Proteome of SARS-CoV-2-infected primary human bronchial epithelial cells (rows 1–223 of 5361)

Normal human bronchial epithelial cells from several donors were pretreated with PBS vehicle for 6 hours and infected with SARS-CoV-2 at MOI 3. Whole-cell lysates were collected 36 hours later. This group is the infected control for testing DZNep, an inhibitor of S-adenosylhomocysteine hydrolase that indirectly blocks cellular methyltransferases.

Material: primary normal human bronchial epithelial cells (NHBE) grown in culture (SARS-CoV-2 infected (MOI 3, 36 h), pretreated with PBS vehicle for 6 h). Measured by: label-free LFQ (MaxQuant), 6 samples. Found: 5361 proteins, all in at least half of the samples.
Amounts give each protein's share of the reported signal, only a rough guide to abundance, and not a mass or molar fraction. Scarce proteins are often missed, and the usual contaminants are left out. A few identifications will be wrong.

- ACTG1 [P63261] [3.2%]
- KRT19 [P08727] [2.4%]
- ANXA2/ANXA2P2 [P07355] [2.2%]
- MYH9 [P35579] [2.2%]
- FLNB [O75369] [1.9%]
- PLEC [Q15149] [1.6%]
- PKM [P14618] [1.5%]
- GAPDH [P04406] [1.4%]
- FLNA [P21333] [1.4%]
- ACTN4 [O43707] [1.1%]
- ALDOA [P04075] [1%]
- AHNAK [Q09666] [1%]
- ANXA1 [P04083] [0.99%]
- EEF1A1/EEF1A1P5 [P68104] [0.9%]
- TUBA1B [P68363] [0.81%]
- DSP [P15924] [0.76%]
- ENO1 [P06733] [0.74%]
- ACTN1 [P12814] [0.74%]
- KRT7 [P08729] [0.73%]
- HSP90AB1 [P08238] [0.66%]
- PGK1 [P00558] [0.64%]
- SFN [P31947] [0.63%]
- FASN [P49327] [0.6%]
- KRT18 [P05783] [0.6%]
- S100A9 [P06702] [0.6%]
- HSPA8 [P11142] [0.59%]
- IVL [P07476] [0.57%]
- TUBB4B [P68371] [0.55%]
- LDHA [P00338] [0.55%]
- MSN [P26038] [0.54%]
- KRT8 [P05787] [0.52%]
- HSPB1 [P04792] [0.52%]
- LGALS1 [P09382] [0.51%]
- ALDH1A3 [P47895] [0.5%]
- LMNA [P02545] [0.5%]
- EEF2 [P13639] [0.44%]
- S100A8 [P05109] [0.42%]
- TPM3 [P06753] [0.41%]
- SPTAN1 [Q13813] [0.41%]
- P4HB [P07237] [0.4%]
- TAGLN2 [P37802] [0.39%]
- TUBB6 [Q9BUF5] [0.39%]
- TPI1 [P60174] [0.38%]
- CSTB [P04080] [0.38%]
- CALR [P27797] [0.38%]
- SERPINB5 [P36952] [0.37%]
- EPPK1 [P58107] [0.36%]
- CAP1 [Q01518] [0.36%]
- HSP90AA1 [P07900] [0.35%]
- HNRNPA1 [P09651] [0.35%]
- SERPINB2 [P05120] [0.33%]
- HSPA5 [P11021] [0.32%]
- PGAM1 [P18669] [0.32%]
- SPTBN1 [Q01082] [0.32%]
- VCP [P55072] [0.31%]
- NME2 [P22392] [0.31%]
- CFL1 [P23528] [0.31%]
- CLTC [Q00610] [0.31%]
- PDIA3 [P30101] [0.3%]
- VIM [P08670] [0.3%]
- HSP90B1 [P14625] [0.29%]
- YWHAZ [P63104] [0.28%]
- HNRNPA2B1 [P22626] [0.28%]
- NDRG1 [Q92597] [0.27%]
- PRDX1 [Q06830] [0.27%]
- CTSB [P07858] [0.26%]
- TKT [P29401] [0.26%]
- DYNC1H1 [Q14204] [0.26%]
- GSTP1 [P09211] [0.25%]
- H2BC14/H2BC15/H2BC9/… [Q99879] [0.24%]
- WDR1 [O75083] [0.24%]
- S100A2 [P29034] [0.23%]
- LAMC2 [Q13753] [0.23%]
- EZR [P15311] [0.23%]
- FSCN1 [Q16658] [0.23%]
- PLS3 [P13797] [0.23%]
- PPL [O60437] [0.22%]
- IQGAP1 [P46940] [0.22%]
- YWHAG [P61981] [0.21%]
- EIF5A/EIF5AL1 [P63241] [0.21%]
- FN1 [P02751] [0.2%]
- GPI [P06744] [0.2%]
- JUP [P14923] [0.2%]
- TXN [P10599] [0.2%]
- PFN1 [P07737] [0.19%]
- ERO1A [Q96HE7] [0.19%]
- LGALS7 [P47929] [0.18%]
- SERPINB1 [P30740] [0.18%]
- VCL [P18206] [0.18%]
- MVP [Q14764] [0.18%]
- TLN1 [Q9Y490] [0.18%]
- LAMB3 [Q13751] [0.17%]
- GANAB [Q14697] [0.17%]
- PPIA [P62937] [0.17%]
- S100A11 [P31949] [0.16%]
- ARHGDIA [P52565] [0.16%]
- H4C1 [P62805] [0.16%]
- HSPA1A/HSPA1B [P0DMV8] [0.16%]
- ANXA3 [P12429] [0.16%]
- UBA1 [P22314] [0.16%]
- PPP6R2 [O75170] [0.15%]
- S100A6 [P06703] [0.15%]
- PDLIM1 [O00151] [0.15%]
- RPS27A/UBB/UBC [P62979] [0.15%]
- MYL6 [P60660] [0.15%]
- CALD1 [Q05682] [0.15%]
- PDIA4 [P13667] [0.15%]
- TPT1 [P13693] [0.15%]
- ACLY [P53396] [0.15%]
- EVPL [Q92817] [0.15%]
- ZYX [Q15942] [0.14%]
- N [P59595] from Severe acute respiratory syndrome coronavirus [0.14%]
- AHNAK2 [Q8IVF2] [0.14%]
- EEF1G [P26641] [0.14%]
- S100A16 [Q96FQ6] [0.14%]
- S100A10 [P60903] [0.14%]
- MYOF [Q9NZM1] [0.14%]
- EEF1D [P29692] [0.14%]
- SH3BGRL3 [Q9H299] [0.14%]
- HSPD1 [P10809] [0.13%]
- RPL3 [P39023] [0.13%]
- CCT2 [P78371] [0.13%]
- EIF3A [Q14152] [0.13%]
- RPS10 [P46783] [0.13%]
- MAP4 [P27816] [0.13%]
- TUBB [P07437] [0.12%]
- GSN [P06396] [0.12%]
- CALM3/CALM2/CALM1 [P0DP25] [0.12%]
- CTTN [Q14247] [0.12%]
- RPL15 [P61313] [0.12%]
- ZNF185 [O15231] [0.12%]
- LAMA3 [Q16787] [0.12%]
- TACSTD2 [P09758] [0.12%]
- TPM4 [P67936] [0.12%]
- CANX [P27824] [0.12%]
- PYGB [P11216] [0.12%]
- LIMA1 [Q9UHB6] [0.12%]
- RPS3A [P61247] [0.12%]
- HNRNPK [P61978] [0.11%]
- RTN4 [Q9NQC3] [0.11%]
- ANXA5 [P08758] [0.11%]
- OAT [P04181] [0.11%]
- HNRNPM [P52272] [0.11%]
- SERBP1 [Q8NC51] [0.11%]
- JPT1 [Q9UK76] [0.11%]
- GOT2 [P00505] [0.11%]
- YWHAE [P62258] [0.11%]
- NPM1 [P06748] [0.11%]
- ATP5F1B [P06576] [0.1%]
- CCT3 [P49368] [0.1%]
- MDH2 [P40926] [0.1%]
- NIBAN2 [Q96TA1] [0.1%]
- MYL12B [O14950] [0.1%]
- RPS4X [P62701] [0.1%]
- RDX [P35241] [0.1%]
- CTNND1 [O60716] [0.1%]
- LASP1 [Q14847] [0.1%]
- IL1RN [P18510] [0.1%]
- CKAP4 [Q07065] [0.1%]
- EIF4A1 [P60842] [0.099%]
- HINT1 [P49773] [0.099%]
- RPSA [P08865] [0.098%]
- RPL10 [P27635] [0.098%]
- LDHB [P07195] [0.097%]
- PDLIM5 [Q96HC4] [0.097%]
- SQOR [Q9Y6N5] [0.096%]
- TJP1 [Q07157] [0.096%]
- PSMD2 [Q13200] [0.096%]
- CLIC1 [O00299] [0.095%]
- STIP1 [P31948] [0.095%]
- PDCD6IP [Q8WUM4] [0.094%]
- ACTR3 [P61158] [0.094%]
- FKBP1A [P62942] [0.094%]
- ITGB4 [P16144] [0.094%]
- H2AC20/H2AC18 [Q16777] [0.093%]
- HNRNPH1 [P31943] [0.093%]
- RRBP1 [Q9P2E9] [0.092%]
- ATP5F1A [P25705] [0.091%]
- CORO1C [Q9ULV4] [0.091%]
- RPS18 [P62269] [0.091%]
- ARPC2 [O15144] [0.09%]
- PPP2R1A [P30153] [0.09%]
- RPL5 [P46777] [0.09%]
- PGD [P52209] [0.089%]
- PTBP1 [P26599] [0.089%]
- TUBB3 [Q13509] [0.088%]
- CSRP1 [P21291] [0.087%]
- MACF1 [Q9UPN3] [0.086%]
- TMSB10 [P63313] [0.086%]
- FDPS [P14324] [0.086%]
- CTNNA1 [P35221] [0.086%]
- KPNB1 [Q14974] [0.086%]
- RPS17 [P08708] [0.086%]
- RPL8 [P62917] [0.085%]
- HNRNPA3 [P51991] [0.085%]
- RPLP2 [P05387] [0.083%]
- CCT6A [P40227] [0.083%]
- TNKS1BP1 [Q9C0C2] [0.082%]
- SERPINH1 [P50454] [0.081%]
- RPL10A [P62906] [0.081%]
- SOD1 [P00441] [0.08%]
- VDAC1 [P21796] [0.079%]
- NPEPPS [P55786] [0.079%]
- EIF4G1 [Q04637] [0.079%]
- SEPTIN9 [Q9UHD8] [0.078%]
- ACAT2 [Q9BWD1] [0.078%]
- PDIA6 [Q15084] [0.078%]
- GDI2 [P50395] [0.078%]
- CAST [P20810] [0.078%]
- RPS14 [P62263] [0.078%]
- TPM1 [P09493] [0.078%]
- HNRNPU [Q00839] [0.077%]
- CCT8 [P50990] [0.077%]
- SET [Q01105] [0.076%]
- NAMPT [P43490] [0.076%]
- AHCY [P23526] [0.075%]
- RPL17 [P18621] [0.075%]
- DBN1 [Q16643] [0.075%]
- PRDX5 [P30044] [0.075%]
- RAN [P62826] [0.075%]
- PCBP1 [Q15365] [0.074%]
- BASP1 [P80723] [0.074%]
- PABPC1 [P11940] [0.074%]

The most abundant proteins are cytoskeletal and squamous epithelial markers (keratin 19, desmoplakin, involucrin, SFN). Values are each protein's share of total signal, not absolute amounts. The study reports four donors for its proteomics, so the six replicates include repeats from the same donors.